== Ruvbl1 RuvB-like 1, Mus musculus (entries 1 to 234 of 468) ==

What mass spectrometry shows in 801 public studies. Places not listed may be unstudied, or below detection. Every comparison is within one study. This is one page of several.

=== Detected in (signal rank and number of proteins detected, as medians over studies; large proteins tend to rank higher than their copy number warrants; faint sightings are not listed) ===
• mini-oocytes — rank 140 of 6000 (1 study)
• round spermatids — rank 160 of 6100 (2 studies, 140 to 180)
• blood progenitor cells — rank 230 of 8300 (1 study)
• KPK cells — rank 160 of 3700 (1 study)
• mammary xenograft tumor (Homo sapiens with Mus musculus) — rank 260 of 8100 (1 study)
• pluripotent stem cells — rank 240 of 7000 (1 study)
• hepatoma cells — rank 280 of 8600 (1 study)
• Hoxb8-FL cells — rank 160 of 2600 (1 study)
• preMegE bone marrow progenitors — rank 220 of 4200 (1 study)
• gastruloids — rank 250 of 5000 (1 study)
• Ba/F3 cells — rank 250 of 4900 (3 studies, 240 to 320)
• fetal liver HSPCs — rank 220 of 3800 (1 study)
• Pfa1 cells — rank 240 of 4100 (1 study)
• activated splenocytes — rank 270 of 5000 (1 study)
• pancreatic cancer organoids — rank 270 of 5100 (1 study)
• retinal progenitor cells — rank 260 of 4700 (1 study)
• Hoxb8 progenitor cells — rank 280 of 4800 (1 study)
• preCFU-E bone marrow progenitors — rank 270 of 4400 (1 study)
• reticulocytes — rank 180 of 2000 (1 study)
• MEF cells — rank 290 of 5100 (1 study)
• LM3 cells — rank 310 of 5800 (1 study)
• embryonic stem cells — rank 290 of 4900 (26 studies, middle half 210 to 380)
• BMA3.1A7 cells — rank 310 of 5500 (1 study)
• inhibitory forebrain neurons — rank 260 of 3800 (1 study)
• embryo head — rank 360 of 7400 (1 study)
• neuroblastoma tumor — rank 390 of 8200 (2 studies, 250 to 520)
• B16-F10 cells — rank 370 of 7400 (1 study)
• spleen B cells — rank 340 of 5900 (2 studies, 310 to 360)
• lung fibroblasts — rank 370 of 7100 (1 study)
• Th2 cells — rank 370 of 7200 (2 studies, 260 to 480)
• γδT17 cells — rank 340 of 6100 (1 study)
• KP-1 cells — rank 280 of 3600 (1 study)
• lymph node T cells — rank 390 of 7000 (1 study)
• somites — rank 410 of 7500 (1 study)
• head — rank 360 of 5800 (1 study)
• BV-2 cells — rank 370 of 6000 (5 studies, 180 to 610)
• IMG microglial cells — rank 420 of 7700 (2 studies, 380 to 460)
• activated B cells — rank 420 of 7800 (2 studies, 340 to 500)
• leukemia stem cells — rank 380 of 6100 (2 studies, 250 to 500)
• CD8+ T cells — rank 390 of 6500 (15 studies, middle half 330 to 480)
• cytotoxic T cells — rank 400 of 6600 (5 studies, 360 to 450)
• pre-B cells — rank 280 of 3000 (2 studies, 230 to 320)
• anterior presomitic mesoderm — rank 440 of 7500 (1 study)
• hematopoietic progenitor cells — rank 410 of 6600 (1 study)
• bone marrow pro/pre-B cells — rank 330 of 4200 (1 study)
• muscle satellite cells — rank 260 of 2700 (1 study)
• neocortex — rank 370 of 5100 (1 study)
• neural progenitor cells — rank 250 of 2400 (3 studies, 180 to 480)
• cortical neurons (Mus musculus with West Nile virus) — rank 370 of 4800 (1 study)
• cortical cultures — rank 340 of 4200 (1 study)
• posterior presomitic mesoderm — rank 460 of 7400 (1 study)
• naive CD8+ T cells — rank 360 of 4700 (2 studies, 280 to 450)
• spleen T cells — rank 310 of 3300 (1 study)
• lineage-negative bone marrow cells — rank 340 of 4000 (1 study)
• neural stem cells — rank 340 of 4000 (3 studies, 300 to 480)
• testis — rank 390 of 5100 (8 studies, middle half 320 to 420)
• mIMCD-3 cells — rank 390 of 5100 (2 studies, 330 to 440)
• tenocytes — rank 430 of 6200 (1 study)
• NCU10K cells — rank 330 of 3600 (1 study)
• AML cells — rank 410 of 5600 (1 study)
• LSK hematopoietic stem and progenitor cells — rank 220 of 1500 (1 study)
• kidney medullary cells — rank 360 of 4200 (1 study)
• spermatogonia — rank 430 of 5900 (2 studies, 420 to 440)
• astrocytes — rank 470 of 6800 (2 studies, 150 to 780)
• spermatocytes — rank 470 of 7000 (1 study)
• cortical cultures (Mus musculus with Human alphaherpesvirus 1) — rank 360 of 4100 (1 study)
• CT26 cells — rank 260 of 2100 (1 study)
• CD4+ T cells — rank 450 of 6100 (9 studies, middle half 410 to 510)
• ML-1 cells — rank 490 of 7000 (1 study)
• hematopoietic stem cells — rank 230 of 1500 (3 studies, 130 to 400)
• natural killer cells — rank 400 of 4600 (2 studies, 390 to 420)
• J774A.1 cells — rank 470 of 5900 (1 study)
• marginal zone B cells — rank 430 of 4900 (1 study)
• blastocyst — rank 400 of 4200 (5 studies, 290 to 510)
• splenic marginal zone B cells — rank 430 of 4900 (1 study)
• immortalized macrophages — rank 360 of 3400 (2 studies, 300 to 430)
• embryonic cerebral cortex — rank 490 of 6200 (2 studies, 340 to 640)
• CGR8 cells — rank 490 of 6000 (1 study)
• ovary — rank 530 of 6900 (2 studies, 440 to 620)
• embryo — rank 470 of 5400 (2 studies, 300 to 640)
• peritoneal mast cells — rank 450 of 4700 (1 study)
• colon epithelium (Mus musculus with Citrobacter rodentium) — rank 530 of 6300 (1 study)
• iKras PDAC cells — rank 480 of 5100 (1 study)
• LLC cells — rank 500 of 5500 (1 study)
• C2C12 cells — rank 530 of 6100 (2 studies, 460 to 600)
• full-grown oocytes — rank 390 of 3200 (2 studies, 220 to 550)
• muscle stem cells — rank 520 of 5900 (2 studies, 500 to 540)
• T-cell blasts — rank 440 of 4100 (1 study)
• pancreatic epithelial cells — rank 500 of 5400 (1 study)
• MutuDC cells — rank 560 of 6400 (1 study)
• B cells — rank 540 of 6000 (3 studies, 380 to 1200)
• fibroblasts — rank 570 of 6400 (2 studies, 360 to 780)
• RAW264.7 cells — rank 500 of 4900 (5 studies, 300 to 1200)
• T cells — rank 510 of 5100 (4 studies, 400 to 760)
• forearm bone — rank 570 of 6400 (1 study)
• skin fibroblasts — rank 520 of 5400 (1 study)
• thymus — rank 640 of 7800 (3 studies, 640 to 650)
• forebrain excitatory neurons — rank 510 of 4700 (1 study)
• primary myoblasts — rank 530 of 5000 (2 studies)
• activated T cells — rank 360 of 2300 (1 study)
• Hepa 1-6 cells — rank 590 of 6100 (2 studies, 500 to 680)
• lung tumor-derived cells — rank 320 of 1800 (1 study)
• B16 cells — rank 570 of 5600 (1 study)
• tail tendon — rank 380 of 2300 (1 study)
• Y1 cells — rank 460 of 3400 (1 study)
• glomeruli — rank 770 of 9700 (1 study)
• bEnd.3 cells — rank 580 of 5300 (2 studies, 550 to 610)
• embryonic fibroblasts — rank 550 of 4800 (26 studies, middle half 480 to 660)
• cortical thymic epithelial cells — rank 430 of 2900 (1 study)
• pancreatic cancer cells — rank 670 of 7100 (1 study)
• lung neutrophils — rank 510 of 4000 (2 studies, 460 to 560)
• N9 microglia — rank 640 of 6300 (1 study)
• spinal cord neural stem cells — rank 600 of 5400 (1 study)
• spleen — rank 640 of 6100 (13 studies, middle half 500 to 720)
• peritoneal macrophages — rank 680 of 6800 (1 study)
• pelvis — rank 650 of 6100 (1 study)
• small cell lung cancer cells — rank 640 of 5700 (1 study)
• neural retina — rank 670 of 6200 (2 studies, 660 to 680)
• Neuro-2a cells — rank 620 of 5200 (4 studies, 300 to 690)
• nucleus pulposus — rank 560 of 4300 (1 study)
• MH22a cells — rank 690 of 6300 (1 study)
• MII oocytes — rank 620 of 5200 (3 studies, 600 to 930)
• mammary tumor cells — rank 460 of 2800 (2 studies, 310 to 610)
• immortalized bone marrow-derived macrophages — rank 580 of 4400 (5 studies, 360 to 980)
• NSC-34 cells — rank 690 of 6300 (1 study)
• late 2-cell embryo — rank 640 of 5200 (2 studies, 530 to 750)
• Th17 cells — rank 600 of 4600 (2 studies, 210 to 1000)
• cortical projection neurons — rank 340 of 1400 (1 study)
• oocytes and preimplantation embryos — rank 470 of 2600 (1 study)
• podocytes — rank 680 of 5500 (2 studies, 580 to 780)
• pericytes — rank 660 of 5000 (1 study)
• calvaria — rank 630 of 4600 (1 study)
• femur — rank 570 of 3700 (2 studies, 550 to 580)
• kidney glomerulus — rank 880 of 8800 (1 study)
• germinal vesicle oocytes — rank 590 of 3800 (2 studies, 450 to 720)
• lung tumor — rank 680 of 5000 (2 studies, 420 to 940)
• liver endothelial cells — rank 620 of 4100 (1 study)
• microglia — rank 720 of 5600 (10 studies, middle half 520 to 940)
• dorsal root ganglion macrophages — rank 420 of 1900 (1 study)
• forebrain — rank 850 of 7600 (1 study)
• alveolar type 2 cells — rank 600 of 3700 (1 study)
• lung adenocarcinoma cells — rank 730 of 5500 (1 study)
• NIH-3T3 cells — rank 640 of 4300 (9 studies, middle half 530 to 650)
• CLU177 cells — rank 630 of 4100 (1 study)
• cochlea — rank 360 of 1300 (1 study)
• bone marrow monocytes — rank 640 of 4100 (1 study)
• cortical neurons — rank 700 of 4900 (9 studies, middle half 540 to 1000)
• preosteoclasts — rank 750 of 5600 (1 study)
• late 1-cell embryo — rank 740 of 5200 (2 studies, 590 to 880)
• intestinal crypts — rank 620 of 3800 (2 studies, 490 to 760)
• brain endothelial cells — rank 620 of 3700 (6 studies, 380 to 970)
• splenic CD4+ T cells — rank 420 of 1700 (1 study)
• RAW264.7 cells (Mus musculus with Streptococcus suis) — rank 540 of 2800 (1 study)
• AML12 cells — rank 660 of 4100 (3 studies, 270 to 790)
• glomerular endothelial cells — rank 650 of 4000 (1 study)
• morula — rank 510 of 2400 (4 studies, 430 to 520)
• 3T3-L1 adipocytes — rank 560 of 3000 (1 study)
• mesangial cells — rank 620 of 3500 (1 study)
• cancer-associated fibroblasts — rank 780 of 5500 (1 study)
• induced regulatory T cells — rank 650 of 3800 (1 study)
• paw skin — rank 890 of 6900 (2 studies, 880 to 900)
• Hoxb8-derived neutrophils — rank 670 of 3900 (1 study)
• bone marrow — rank 720 of 4400 (4 studies, 500 to 880)
• E0771 cells — rank 860 of 6000 (1 study)
• intestinal organoids — rank 750 of 4600 (3 studies, 530 to 810)
• cardiac outflow tract — rank 880 of 6200 (1 study)
• dentate gyrus granule cell layer — rank 680 of 3700 (1 study)
• peritoneal exudate cells — rank 770 of 4700 (1 study)
• blood basophils — rank 680 of 3700 (1 study)
• 8-cell embryo — rank 490 of 1900 (4 studies, 390 to 580)
• splenic red pulp macrophages — rank 900 of 6400 (1 study)
• MPC3 cells — rank 570 of 2500 (1 study)
• bone marrow neutrophils — rank 700 of 3700 (4 studies, 300 to 820)
• lens — rank 630 of 3100 (2 studies, 610 to 660)
• PMJ2-R cells — rank 220 of 370 (1 study)
• cardiac endothelial cells — rank 540 of 2100 (1 study)
• blood myeloid cells — rank 900 of 6000 (1 study)
• jejunum — rank 860 of 5400 (3 studies, 750 to 3100)
• spinal cord macrophages — rank 1100 of 8400 (1 study)
• hippocampal graft (Homo sapiens with Mus musculus) — rank 1000 of 7600 (1 study)
• hippocampal neurons — rank 1000 of 7300 (2 studies, 840 to 1200)
• large intestine — rank 1000 of 7300 (1 study)
• type II pneumocytes — rank 480 of 1600 (1 study)
• RIL-175 cells — rank 530 of 1900 (1 study)
• cultured microglia — rank 1000 of 7000 (1 study)
• spinal cord stem cell cultures — rank 880 of 4900 (1 study)
• calvarial osteoblasts — rank 880 of 4800 (1 study)
• MIN6 cells — rank 960 of 5600 (2 studies, 610 to 1300)
• distal colon — rank 990 of 6000 (1 study)
• cone photoreceptors — rank 430 of 1100 (1 study)
• activated CD4+ T cells — rank 880 of 4600 (2 studies, 780 to 980)
• Pfa1 embryonic fibroblasts — rank 570 of 1900 (1 study)
• mast cells — rank 1100 of 6600 (1 study)
• oocytes — rank 580 of 2000 (9 studies, middle half 360 to 700)
• 4-cell embryo — rank 540 of 1700 (4 studies, 400 to 580)
• colon epithelial cells — rank 900 of 4700 (5 studies, 350 to 1000)
• liver-recruited macrophages — rank 900 of 4600 (1 study)
• lymph node fibroblastic reticular cells — rank 700 of 2800 (1 study)
• reprogrammed hepatocytes — rank 830 of 3800 (1 study)
• primary neurons — rank 1300 of 9200 (1 study)
• EpH4 cells — rank 580 of 1800 (1 study)
• macrophages — rank 1000 of 5500 (2 studies, 640 to 1400)
• cortical astrocytes — rank 1100 of 6500 (1 study)
• 2-cell embryo — rank 590 of 1800 (2 studies, 570 to 610)
• 1-cell embryo — rank 620 of 2000 (2 studies, 610 to 620)
• skin — rank 720 of 2700 (3 studies, 660 to 1500)
• osteoclasts — rank 810 of 3400 (1 study)
• thoracic aorta — rank 1200 of 7900 (1 study)
• bone marrow inflammatory monocytes — rank 1100 of 6700 (1 study)
• ileum — rank 870 of 3800 (2 studies, 820 to 920)
• GT1-7 cells — rank 860 of 3700 (1 study)
• retina — rank 780 of 3100 (15 studies, middle half 740 to 880)
• proximal colon — rank 1100 of 5900 (1 study)
• small intestine epithelium — rank 930 of 4200 (2 studies, 680 to 1200)
• liver sinusoidal endothelial cells — rank 1100 of 6500 (1 study)
• intestinal epithelial cells — rank 1200 of 7300 (1 study)
• heart endothelial cells — rank 410 of 820 (1 study)
• bone marrow-derived macrophages — rank 940 of 4300 (12 studies, middle half 860 to 1100)
• glomerulus — rank 930 of 4200 (5 studies, 850 to 1200)
• pancreatic islets — rank 1100 of 5700 (6 studies, 720 to 1500)
• sciatic nerve — rank 1100 of 5500 (6 studies, 820 to 1500)
• alveolar macrophages — rank 920 of 4000 (1 study)
• Hoxb8-derived macrophages — rank 1000 of 5100 (2 studies, 830 to 1200)
• diaphragm — rank 1100 of 6100 (1 study)
• dorsal root ganglion — rank 1300 of 7900 (3 studies, 1100 to 1300)
• cecal submucosal edema — rank 670 of 2100 (1 study)
• gonadal adipose tissue — rank 1200 of 6400 (1 study)
• synovial fluid cells — rank 840 of 3100 (1 study)
• rod photoreceptors — rank 490 of 1100 (1 study)
• skeletal muscle endothelial cells — rank 440 of 810 (1 study)
• bronchoalveolar lavage fluid — rank 690 of 1900 (2 studies)
• hippocampal CA pyramidal cell layer — rank 980 of 3800 (1 study)
• sublingual gland — rank 1000 of 3900 (1 study)
• lung — rank 1200 of 5000 (21 studies, middle half 880 to 1200)